== Hsp90 co-chaperone Cdc37 (Cdc37), Drosophila melanogaster ==

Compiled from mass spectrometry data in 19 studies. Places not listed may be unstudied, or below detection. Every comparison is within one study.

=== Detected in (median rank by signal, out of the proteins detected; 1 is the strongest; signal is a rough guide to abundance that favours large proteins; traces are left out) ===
  preblastoderm embryo extract; rank 240 of 2500 (1 study)
  S2R+ cells; rank 460 of 4200 (1 study)
  testis; rank 670 of 5700 (1 study)
  prepupa; rank 840 of 6900 (1 study)
  larva; rank 820 of 5100 (2 studies, 400 to 1200)
  embryo; rank 510 of 1600 (1 study)
  S2 cells (Drosophila melanogaster with Cricket paralysis virus); rank 580 of 1400 (1 study)
  S2 cells; rank 600 of 1400 (1 study)
  whole body; rank 1400 of 4900 (2 studies, 810 to 2000)
  head; rank 1800 of 4600 (4 studies, 530 to 2000)
  flight muscle; rank 1500 of 2200 (1 study)

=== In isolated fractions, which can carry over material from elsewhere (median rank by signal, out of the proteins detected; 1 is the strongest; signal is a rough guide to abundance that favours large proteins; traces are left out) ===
  L2-4 cells, soluble nuclear extract; rank 360 of 3800 (1 study)
  ovarian somatic cells, chromatin; rank 170 of 690 (1 study)
  L2-4 cells, chromatin; rank 420 of 3400 (1 study)
  S2 cells, lipid droplets; rank 500 of 4100 (1 study)
  L2-4 cells, cytoplasm; rank 600 of 3300 (1 study)
  L2-4 cells, final pellet; rank 600 of 3300 (1 study)
  L2-4 cells, membranes; rank 860 of 3900 (1 study)

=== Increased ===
  salm knockdown vs wild type [indirect flight muscles of adult Drosophila melanogaster]: 2.4-fold (n=2)

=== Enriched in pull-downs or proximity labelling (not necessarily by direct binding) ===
  cytosolic V5-TurboID vs lacZ without TurboID [NeutrAvidin pull-downs of biotinylated proteins from fat body of Drosophila melanogaster larvae 6 h after wing imaginal disc ablation]: 400-fold (n=3)
  cytosolic V5-TurboID vs lacZ without TurboID [NeutrAvidin pull-downs of biotinylated proteins from fat body of Drosophila melanogaster larvae 0 h after wing imaginal disc ablation]: quantified only in cytosolic V5-TurboID (n=3)
  Cmb:GFP with GFP nanobody-TurboID vs flies without Cmb:GFP [streptavidin pull-downs from testes lysates of Drosophila expressing GFP nanobody-TurboID]: 2.1-fold (n=3)

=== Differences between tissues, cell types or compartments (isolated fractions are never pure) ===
  jump muscle vs flight muscle [Drosophila melanogaster]: 2-fold higher (n=2)